**Staphylococcus aureus SAUSA300_2169 – Uncharacterized protein [A0A0H2XF36]**

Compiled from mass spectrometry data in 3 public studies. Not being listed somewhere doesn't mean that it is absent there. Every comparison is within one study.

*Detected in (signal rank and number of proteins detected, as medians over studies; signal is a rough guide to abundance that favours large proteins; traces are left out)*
cultured cells [rank 1200 of 1900 (1 study)]

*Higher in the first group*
growth in milk vs growth on BHI — Staphylococcus aureus JE2 (MRSA) cultures grown on agar — 10-fold (n=5)
growth in milk vs growth on bovine serum — Staphylococcus aureus JE2 (MRSA) cultures grown on agar — 7.2-fold (n=5)

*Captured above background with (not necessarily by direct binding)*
6 µM L15 probe vs DMSO — Staphylococcus aureus USA300 Lac (JE2) cells, UV-irradiated, biotin-clicked and streptavidin-enriched — 3.4-fold (n=4)